Proteome of small extracellular vesicles released by mouse B16-F10 melanoma cells (1 to 218 of 1532)

B16-F10 is a highly metastatic subline of the mouse B16 melanoma. Small extracellular vesicles collected from its culture medium were profiled by label-free mass spectrometry. The study examines how such vesicles reach lymph nodes, are taken up by lymphatic endothelial cells and promote lymphangiogenesis through the nerve growth factor receptor NGFR.

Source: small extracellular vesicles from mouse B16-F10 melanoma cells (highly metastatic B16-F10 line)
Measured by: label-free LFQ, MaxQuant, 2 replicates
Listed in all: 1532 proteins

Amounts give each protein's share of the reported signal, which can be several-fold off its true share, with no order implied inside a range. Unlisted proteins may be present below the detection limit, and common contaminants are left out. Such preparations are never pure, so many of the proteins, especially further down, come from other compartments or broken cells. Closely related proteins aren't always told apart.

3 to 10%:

| symbol | protein id | protein | annotated in |
| --- | --- | --- | --- |
| Actg1 | P63260 | Actin, cytoplasmic 2 | cytoplasm and cytoskeleton |
| Hspa8 | P63017 | Heat shock cognate 71 kDa protein | cytoplasm and melanosome |
| Pdcd6ip | Q9WU78 | Programmed cell death 6-interacting protein | cytoplasm and cytosol |
| Sdcbp | O08992 | Syntenin-1 | cell junction and focal adhesion |
| Tyrp1 | P07147 | 5,6-dihydroxyindole-2-carboxylic acid oxidase | melanosome membrane |

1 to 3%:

| gene | accession | description | annotated in |
| --- | --- | --- | --- |
| Apoe | P08226 | Apolipoprotein E | secreted and extracellular space |
| Dct | P29812 | L-dopachrome tautomerase | melanosome membrane and melanosome |
| Gapdh | P16858 | Glyceraldehyde-3-phosphate dehydrogenase | cytoplasm and cytosol |
| Gpnmb | Q99P91 | Transmembrane glycoprotein NMB | cell membrane and melanosome membrane |
| Igsf8 | Q8R366 | Immunoglobulin superfamily member 8 | cell membrane |
| Mfge8 | P21956 | Lactadherin | membrane and secreted |
| Mlana | Q2TA50 | Melan-A |  |
| P10404 | P10404 | MLV-related proviral Env polyprotein | virion membrane and cell membrane |
| Slc3a2 | P10852 | Amino acid transporter heavy chain SLC3A2 | apical cell membrane and cell membrane |
| Tfrc | Q62351 | Transferrin receptor protein 1 | cell membrane and melanosome |
| Uba52/Rps27a/Ubb/… | P62984 | Ubiquitin-ribosomal protein eL40 fusion protein | cytoplasm and nucleus |

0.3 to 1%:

| symbol | accession | protein name | annotated in |
| --- | --- | --- | --- |
| Atp1a1 | Q8VDN2 | Sodium/potassium-transporting ATPase subunit alpha-1 | cell membrane and basolateral cell membrane |
| Ca14 | Q9WVT6 | Carbonic anhydrase 14 | membrane |
| Cd63 | P41731 | CD63 antigen | cell membrane and lysosome |
| Cd81 | P35762 | CD81 antigen | cell membrane and basolateral cell membrane |
| Cfl1 | P18760 | Cofilin-1 | nucleus and cytoplasm |
| Chmp4b | Q9D8B3 | Charged multivesicular body protein 4b | cytoplasm and cytosol |
| Cltc | Q68FD5 | Clathrin heavy chain 1 | cytoplasmic vesicle membrane and membrane |
| Dip2b | Q3UH60 | Disco-interacting protein 2 homolog B | cell projection and dendrite |
| Dnaja1 | P63037 | DnaJ homolog subfamily A member 1 | membrane and cytoplasm |
| Dnaja2 | Q9QYJ0 | DnaJ homolog subfamily A member 2 | membrane |
| Eef1a1 | P10126 | Elongation factor 1-alpha 1 | cytoplasm and nucleus |
| Eno1 | P17182 | Alpha-enolase | cytoplasm and cell membrane |
| Fat1 | F2Z4A3 | FAT atypical cadherin 1 |  |
| Gnai2 | P08752 | Guanine nucleotide-binding protein G(i) subunit alpha-2 | cytoplasm and cytoskeleton |
| Gnb2 | P62880 | Guanine nucleotide-binding protein G(I)/G(S)/G(T) subunit beta-2 | cytoplasm and perinuclear region |
| Hsp90ab1 | P11499 | Heat shock protein HSP 90-beta | cytoplasm and melanosome |
| Hspg2 | Q05793 | Basement membrane-specific heparan sulfate proteoglycan core protein | secreted and extracellular space |
| Itgb1 | P09055 | Integrin beta-1 | cell membrane and cell projection |
| Itm2c | Q91VK4 | Integral membrane protein 2C | lysosome and cell membrane |
| Kif23 | E9Q5G3 | Kinesin-like protein KIF23 | nucleus and cytoplasm |
| Mcam | Q8R2Y2 | Cell surface glycoprotein MUC18 | membrane |
| Met | P16056 | Hepatocyte growth factor receptor | membrane |
| Myh9 | Q8VDD5 | Myosin-9 | cytoplasm and cytoskeleton |
| Pkm | P52480 | Pyruvate kinase PKM | cytoplasm and nucleus |
| Plxnb2 | B2RXS4 | Plexin-B2 | cell membrane |
| Pmel | Q60696 | Melanocyte protein PMEL | endoplasmic reticulum and Golgi |
| Ppia | P17742 | Peptidyl-prolyl cis-trans isomerase A | cytoplasm and secreted |
| Ptprs | B0V2N1 | Receptor-type tyrosine-protein phosphatase S | cell membrane and cell projection |
| Rab7a | P51150 | Ras-related protein Rab-7a | cytoplasmic vesicle and phagosome membrane |
| Racgap1 | Q9WVM1 | Rac GTPase-activating protein 1 | nucleus and cytoplasm |
| Sh3gl1 | Q62419 | Endophilin-A2 | cytoplasm and early endosome membrane |
| Sqstm1 | Q64337 | Sequestosome-1 | cytoplasmic vesicle and autophagosome |
| Syt4 | P40749 | Synaptotagmin-4 | cytoplasmic vesicle and secretory vesicle |
| Tmem176b | Q9R1Q6 | Transmembrane protein 176B | nucleus |
| Tmem59 | Q9QY73 | Transmembrane protein 59 | late endosome membrane and lysosome |
| Tspan4 | Q9DCK3 | Tetraspanin-4 | membrane |
| Tuba1b | P05213 | Tubulin alpha-1B chain | cytoplasm and cytoskeleton |
| Tubb4b | P68372 | Tubulin beta-4B chain | cytoplasm and cytoskeleton |
| Tyr | P11344 | Tyrosinase | melanosome membrane and melanosome |
| Ywhae | P62259 | 14-3-3 protein epsilon | nucleus and cytoplasm |

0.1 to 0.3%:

| gene | accession | protein name | annotated in |
| --- | --- | --- | --- |
| Actc1/Acta1 | P68033 | Actin, alpha cardiac muscle 1 | cytoplasm and cytoskeleton |
| Adgrg1 | Q8K209 | Adhesion G-protein coupled receptor G1 | cell membrane and secreted |
| Adgrl2 | Q8JZZ7 | Adhesion G protein-coupled receptor L2 | postsynaptic cell membrane |
| Ahcy | P50247 | Adenosylhomocysteinase | cytoplasm and melanosome |
| Aldoa | P05064 | Fructose-bisphosphate aldolase A | cytoplasm and myofibril |
| Angptl2 | Q9R045 | Angiopoietin-related protein 2 | secreted |
| Anxa2 | P07356 | Annexin A2 | secreted and extracellular space |
| Anxa5 | P48036 | Annexin A5 |  |
| Aplp2 | Q06335 | Amyloid beta precursor like protein 2 | cell membrane and nucleus |
| Arf1/Arf3 | P84078 | ADP-ribosylation factor 1 | Golgi and synapse |
| Atp1b3 | P97370 | Sodium/potassium-transporting ATPase subunit beta-3 | apical cell membrane and basolateral cell membrane |
| Atp5f1b | P56480 | ATP synthase F(1) complex catalytic subunit beta, mitochondrial | mitochondrion |
| Atp7a | Q64430 | Copper-transporting ATPase 1 | Golgi and cell membrane |
| Bace2 | Q9JL18 | Beta-secretase 2 | cell membrane and Golgi |
| Bsg | P18572 | Basigin | cell membrane and photoreceptor inner segment |
| Cd151 | O35566 | CD151 antigen | cell membrane |
| Cd2ap | Q9JLQ0 | CD2-associated protein | cytoplasm and cytoskeleton |
| Cd44 | P15379 | CD44 antigen | cell membrane and cell projection |
| Cep55 | Q8BT07 | Centrosomal protein of 55 kDa | cytoplasm and cytoskeleton |
| Cit | P49025 | Citron Rho-interacting kinase | cytoplasm |
| Dag1 | Q62165 | Dystroglycan 1 | secreted and extracellular space |
| Ddr2 | Q62371 | Discoidin domain-containing receptor 2 | cell membrane |
| Dync1h1 | Q9JHU4 | Cytoplasmic dynein 1 heavy chain 1 | cytoplasm and cytoskeleton |
| Edil3 | O35474 | EGF-like repeat and discoidin I-like domain-containing protein 3 | secreted |
| Eef2 | P58252 | Elongation factor 2 | cytoplasm and nucleus |
| Ehd1 | Q9WVK4 | EH domain-containing protein 1 | recycling endosome membrane and early endosome membrane |
| Eng | Q63961 | Endoglin | cell membrane |
| Epha3 | P29319 | Ephrin type-A receptor 3 | cell membrane and secreted |
| Flna | Q8BTM8 | Filamin-A | cytoplasm and cell cortex |
| Fn1 | P11276 | Fibronectin | secreted and extracellular space |
| Gaa | P70699 | Lysosomal alpha-glucosidase | lysosome |
| Gja1 | P23242 | Gap junction alpha-1 protein | cell membrane and cell junction |
| Gnas | P63094 | Guanine nucleotide-binding protein G(s) subunit alpha isoforms short | cell membrane |
| Gnb1 | P62874 | Guanine nucleotide-binding protein G(I)/G(S)/G(T) subunit beta-1 |  |
| H2ac12/H2aj/H2ac20/… | Q8CGP6 | Histone H2A type 1-H | nucleus and chromosome |
| H4c1 | P62806 | Histone H4 | nucleus and chromosome |
| Hist1h2bp/H2bc12/H2bc4/… | Q8CGP2 | Histone H2B type 1-P | nucleus and chromosome |
| Hsp90aa1 | P07901 | Heat shock protein HSP 90-alpha | nucleus and cytoplasm |
| Hsp90b1 | P08113 | Endoplasmin | endoplasmic reticulum and sarcoplasmic reticulum lumen |
| Hspa5 | P20029 | Endoplasmic reticulum chaperone BiP | endoplasmic reticulum and melanosome |
| Hspd1 | P63038 | 60 kDa heat shock protein, mitochondrial | mitochondrion |
| Iap | P03975 | IgE-binding protein |  |
| Ifitm3 | Q9CQW9 | Interferon-induced transmembrane protein 3 | cell membrane and late endosome membrane |
| Igf2r | Q07113 | Cation-independent mannose-6-phosphate receptor | Golgi and endosome membrane |
| Itga4 | Q00651 | Integrin alpha-4 | membrane |
| Itga6 | Q61739 | Integrin alpha-6 | cell membrane |
| Itm2b | O89051 | Integral membrane protein 2B | Golgi and cell membrane |
| Kirrel1 | Q80W68 | Kin of IRRE-like protein 1 | cell membrane |
| Lamp1 | P11438 | Lysosome-associated membrane glycoprotein 1 | lysosome and endosome membrane |
| Laptm4a | Q60961 | Lysosomal-associated transmembrane protein 4A | endomembrane system and cell membrane |
| Ldlr | P35951 | Low-density lipoprotein receptor | cell membrane and membrane |
| Lgals3bp | Q07797 | Galectin-3-binding protein | secreted and extracellular space |
| Map4k4 | P97820 | Mitogen-activated protein kinase kinase kinase kinase 4 | cytoplasm |
| Mmp14 | P53690 | Matrix metalloproteinase-14 | cell membrane and melanosome |
| Mpzl1 | Q3TEW6 | Myelin protein zero-like protein 1 | membrane |
| Msn | P26041 | Moesin | cell membrane and cytoplasm |
| Myo1c | Q9WTI7 | Unconventional myosin-Ic | cytoplasm and nucleus |
| Ncstn | P57716 | Nicastrin | membrane and cytoplasmic vesicle membrane |
| Ndfip1 | Q8R0W6 | NEDD4 family-interacting protein 1 | endosome membrane and Golgi |
| Nrp2 | O35375 | Neuropilin-2 | membrane |
| Nuak2 | Q8BZN4 | NUAK family SNF1-like kinase 2 |  |
| Pabpc1 | P29341 | Polyadenylate-binding protein 1 | cytoplasm and stress granule |
| Pgk1 | P09411 | Phosphoglycerate kinase 1 | cytoplasm and cytosol |
| Pip4p2 | Q9CZX7 | Type 2 phosphatidylinositol 4,5-bisphosphate 4-phosphatase | late endosome membrane and lysosome |
| Plxna1 | P70206 | Plexin-A1 | cell membrane |
| Plxnd1 | Q3UH93 | Plexin-D1 | cell membrane and cell projection |
| Prdx1 | P35700 | Peroxiredoxin-1 | cytoplasm |
| Rab14 | Q91V41 | Ras-related protein Rab-14 | recycling endosome and early endosome membrane |
| Rab38 | Q8QZZ8 | Ras-related protein Rab-38 | cell membrane and cytoplasmic vesicle |
| Rab5c | P35278 | Ras-related protein Rab-5C | cell membrane and early endosome membrane |
| Rac1/Rac3/Rac2 | P63001 | Ras-related C3 botulinum toxin substrate 1 | cell membrane and melanosome |
| Rap1b | Q99JI6 | Ras-related protein Rap-1b | cell membrane and cytoplasm |
| Rap2b | P61226 | Ras-related protein Rap-2b | recycling endosome membrane |
| Rpl4 | Q9D8E6 | Large ribosomal subunit protein uL4 | cytoplasm |
| Rps4x | P62702 | Small ribosomal subunit protein eS4 | cytoplasm and nucleus |
| Serinc1 | Q9QZI8 | Serine incorporator 1 | endoplasmic reticulum |
| Sirpa | Q6P6I8 | Tyrosine-protein phosphatase non-receptor type substrate 1 |  |
| Slc12a7 | Q9WVL3 | Solute carrier family 12 member 7 | cell membrane |
| Slc1a5 | P51912 | Neutral amino acid transporter B(0) | cell membrane and melanosome |
| Slc38a2 | Q8CFE6 | Sodium-coupled neutral amino acid symporter 2 | cell membrane |
| Slc45a2 | P58355 | Membrane-associated transporter protein | melanosome membrane |
| Slc6a6 | O35316 | Sodium- and chloride-dependent taurine transporter | cell membrane |
| Slc7a1 | Q09143 | High affinity cationic amino acid transporter 1 | cell membrane |
| Sort1 | Q6PHU5 | Sortilin | Golgi and endosome membrane |
| Steap3 | Q8CI59 | Metalloreductase STEAP3 | endosome membrane |
| Tax1bp1 | Q3UKC1 | Tax1-binding protein 1 homolog | cytoplasm and mitochondrion |
| Tln1 | P26039 | Talin-1 | cell projection and ruffle membrane |
| Tpi1 | P17751 | Triosephosphate isomerase | cytoplasm |
| Tsg101 | Q61187 | Tumor susceptibility gene 101 protein | cytoplasm and early endosome membrane |
| Ttyh2 | Q3TH73 | Protein tweety homolog 2 | cell membrane |
| Tuba4a | P68368 | Tubulin alpha-4A chain | cytoplasm and cytoskeleton |
| Tubb5 | P99024 | Tubulin beta-5 chain | cytoplasm and cytoskeleton |
| Ubl3 | Q9Z2M6 | Ubiquitin-like protein 3 | cell membrane |
| Vamp8 | O70404 | Vesicle-associated membrane protein 8 | lysosome and late endosome membrane |
| Vps28 | Q9D1C8 | Vacuolar protein sorting-associated protein 28 homolog | cell membrane and late endosome membrane |
| Vps37b | Q8R0J7 | Vacuolar protein sorting-associated protein 37B | late endosome membrane |
| Wdr1 | O88342 | WD repeat-containing protein 1 | cytoplasm and cytoskeleton |
| Ywhaz | P63101 | 14-3-3 protein zeta/delta | cytoplasm and melanosome |

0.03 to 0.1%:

| symbol | protein id | name | annotated in |
| --- | --- | --- | --- |
| Adam10 | O35598 | Disintegrin and metalloproteinase domain-containing protein 10 | cell membrane and Golgi |
| Anxa1 | P10107 | Annexin A1 | nucleus and cytoplasm |
| Atp5f1a | Q03265 | ATP synthase F(1) complex subunit alpha, mitochondrial | mitochondrion and cell membrane |
| Atp6v0d1 | P51863 | V-type proton ATPase subunit d 1 | membrane and lysosome |
| Atp6v1a | P50516 | V-type proton ATPase catalytic subunit A | cytoplasm and cytosol |
| Atp6v1b2 | P62814 | V-type proton ATPase subunit B, brain isoform | apical cell membrane and melanosome |
| Bmpr2 | O35607 | Bone morphogenetic protein receptor type-2 | cell membrane |
| Ca6 | P18761 | Carbonic anhydrase 6 | secreted |
| Calr | P14211 | Calreticulin | endoplasmic reticulum and cytoplasm |
| Ccdc50 | Q810U5 | Coiled-coil domain-containing protein 50 | cytoplasm |
| Cct2 | P80314 | T-complex protein 1 subunit beta | cytoplasm |
| Csnk2a1 | Q60737 | Casein kinase II subunit alpha | nucleus |
| Daam1 | Q8BPM0 | Disheveled-associated activator of morphogenesis 1 | cytoplasm and cytoskeleton |
| Gdi2 | Q61598 | Rab GDP dissociation inhibitor beta | cytoplasm and membrane |
| Gstp1 | P19157 | Glutathione S-transferase P 1 | cytoplasm and mitochondrion |
| H3c2/H3-3a/H3c1/… | P84228 | Histone H3.2 | nucleus and chromosome |
| Igsf3 | Q6ZQA6 | Immunoglobulin superfamily member 3 | membrane |
| Il6st | Q00560 | Interleukin-6 receptor subunit beta | cell membrane |
| Ist1 | Q9CX00 | IST1 homolog | cytoplasmic vesicle and cytoplasm |
| Itch | Q8C863 | E3 ubiquitin-protein ligase Itchy | cell membrane and cytoplasm |
| Itga5 | P11688 | Integrin alpha-5 | cell membrane and cell junction |
| Jak1 | P52332 | Tyrosine-protein kinase JAK1 | endomembrane system |
| Kct2 | Q8K201 | Keratinocyte-associated transmembrane protein 2 | membrane |
| Kif14 | E9Q3T3 | Kinesin-like protein |  |
| Lamp2 | P17047 | Lysosome-associated membrane glycoprotein 2 | lysosome and endosome membrane |
| Ldha | P06151 | L-lactate dehydrogenase A chain | cytoplasm |
| Lmbrd1 | Q8K0B2 | Lysosomal cobalamin transport escort protein LMBD1 | endoplasmic reticulum and lysosome |
| Marcks | P26645 | Myristoylated alanine-rich C-kinase substrate | cell membrane and cytoplasm |
| Mov10 | P23249 | Putative helicase MOV-10 | cytoplasm and p-body |
| Mvb12b | Q6KAU4 | Multivesicular body subunit 12B | endosome and late endosome membrane |
| Myl6 | Q60605 | Myosin light polypeptide 6 |  |
| Nedd4l | Q8CFI0 | E3 ubiquitin-protein ligase NEDD4-like | cytoplasm and Golgi |
| Nme2 | Q01768 | Nucleoside diphosphate kinase B | cytoplasm and cell projection |
| Pacsin2 | Q9WVE8 | Protein kinase C and casein kinase substrate in neurons protein 2 | cytoplasm and cytoskeleton |
| Pcbp1 | P60335 | Poly(rC)-binding protein 1 | nucleus and cytoplasm |
| Pcdhgb6 | Q91XX4 | Protocadherin gamma B6 |  |
| Pdcd6 | P12815 | Programmed cell death protein 6 | endoplasmic reticulum and cytoplasmic vesicle |
| Pdia3 | P27773 | Protein disulfide-isomerase A3 | endoplasmic reticulum and melanosome |
| Pfn1 | P62962 | Profilin-1 | cytoplasm and cytoskeleton |
| Pgam1 | Q9DBJ1 | Phosphoglycerate mutase 1 |  |
| Pld3 | O35405 | 5'-3' exonuclease PLD3 | endoplasmic reticulum and lysosome |
| Rab1a | P62821 | Ras-related protein Rab-1A | Golgi and endoplasmic reticulum |
| Rnf149 | Q3U2C5 | E3 ubiquitin-protein ligase RNF149 | membrane |
| Rpl3 | P27659 | Large ribosomal subunit protein uL3 | nucleus and nucleolus |
| Rpl7 | P14148 | Large ribosomal subunit protein uL30 | cytoplasm |
| Rpl7a | P12970 | Large ribosomal subunit protein eL8 | cytoplasm |
| Rpn1 | Q91YQ5 | Dolichyl-diphosphooligosaccharide--protein glycosyltransferase subunit 1 | endoplasmic reticulum |
| Rps8 | P62242 | Small ribosomal subunit protein eS8 | cytoplasm and membrane |
| Scamp1 | Q8K021 | Secretory carrier-associated membrane protein 1 | Golgi and recycling endosome membrane |
| Sgce | O70258 | Epsilon-sarcoglycan | cell membrane and sarcolemma |
| Slc16a1 | P53986 | Monocarboxylate transporter 1 | cell membrane and basolateral cell membrane |
| Slc24a5 | Q8C261 | Sodium/potassium/calcium exchanger 5 | Golgi and melanosome |
| Slc4a2 | P13808 | Anion exchange protein 2 | apical cell membrane and basolateral cell membrane |
| Slc7a5 | Q9Z127 | Large neutral amino acids transporter small subunit 1 | apical cell membrane and cell membrane |
| St13 | Q99L47 | Hsc70-interacting protein | cytoplasm |
| Stub1 | Q9WUD1 | E3 ubiquitin-protein ligase CHIP | cytoplasm and nucleus |
| Stx7 | O70439 | Syntaxin-7 | early endosome membrane |
| Tmem106b | Q80X71 | Transmembrane protein 106B | late endosome membrane and lysosome |
| Tom1 | O88746 | Target of Myb1 membrane trafficking protein | cytoplasm and endosome membrane |
| Vamp7 | P70280 | Vesicle-associated membrane protein 7 | cytoplasmic vesicle and secretory vesicle membrane |
| Vim | P20152 | Vimentin | cytoplasm and cytoskeleton |
| Vps4b | P46467 | Vacuolar protein sorting-associated protein 4B | late endosome membrane |
| Wwp2 | Q9DBH0 | NEDD4-like E3 ubiquitin-protein ligase WWP2 | nucleus |
| Ywhab | Q9CQV8 | 14-3-3 protein beta/alpha | cytoplasm and melanosome |

Classic exosome components such as Hsc70 (Hspa8), syntenin-1 and ALIX are among the most abundant proteins, and the tetraspanins CD81 and CD63 are also present. Melanogenic enzymes and melanosome proteins, including Tyrp1, Dct, tyrosinase, Melan-A and PMEL, are also prominent. A murine leukemia virus envelope protein reflects endogenous retroviruses expressed by B16 cells, so retroviral particles may be co-isolated with the vesicles.